Equus caballus CTP synthase 1 (CTPS1) [A0A3Q2KTZ3]

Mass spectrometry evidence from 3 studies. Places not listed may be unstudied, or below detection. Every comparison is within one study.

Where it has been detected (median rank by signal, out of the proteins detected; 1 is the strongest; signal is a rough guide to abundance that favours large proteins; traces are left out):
  myofibroblasts [#760 of 3200 (1 study)]
  left atrium [#2500 of 3800 (2 studies, 2100 to 2800)]
  right atrium [#2600 of 3900 (2 studies, 2000 to 3100)]
  right ventricle [#3200 of 4600 (1 study)]